# Macaca mulatta PSMB2 – Proteasome subunit beta

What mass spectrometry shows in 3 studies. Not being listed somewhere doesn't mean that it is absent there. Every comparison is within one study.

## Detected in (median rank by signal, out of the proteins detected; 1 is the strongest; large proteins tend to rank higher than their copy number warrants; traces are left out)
• spleen — rank 580 of 6400 (1 study)
• thymus — rank 660 of 6800 (1 study)
• stomach — rank 790 of 6600 (1 study)
• duodenum — rank 770 of 5900 (1 study)
• cecum — rank 880 of 6500 (1 study)
• fallopian tube — rank 920 of 6400 (1 study)
• adrenal gland — rank 1000 of 7100 (1 study)
• ovary — rank 840 of 4400 (1 study)
• liver — rank 890 of 4900 (1 study)
• lung — rank 1000 of 6200 (1 study)
• kidney — rank 1000 of 5900 (1 study)
• pituitary gland — rank 1100 of 7200 (1 study)
• skeletal muscle — rank 620 of 2000 (1 study)
• superior temporal gyrus — rank 1100 of 6000 (1 study)
• hypothalamus — rank 1100 of 6100 (1 study)
• seminal plasma — rank 570 of 1600 (1 study)
• uterus — rank 990 of 4800 (1 study)
• hippocampus — rank 1100 of 5800 (1 study)
• aortic arch — rank 1000 of 4800 (1 study)
• pancreas — rank 1100 of 5300 (1 study)
• ileocecum — rank 1100 of 5300 (1 study)
• supramarginal gyrus — rank 1200 of 6200 (1 study)
• facial skin — rank 980 of 3400 (1 study)
• skin of back — rank 1300 of 5300 (1 study)
• frontal pole — rank 1400 of 6000 (1 study)
• thyroid gland — rank 1300 of 5000 (1 study)
• femoral vein — rank 1200 of 3300 (1 study)
• dorsolateral prefrontal cortex — rank 690 of 1100 (1 study)
• femoral artery — rank 1300 of 3500 (1 study)
• carotid artery — rank 1600 of 4500 (1 study)
• heart — rank 1600 of 3300 (1 study)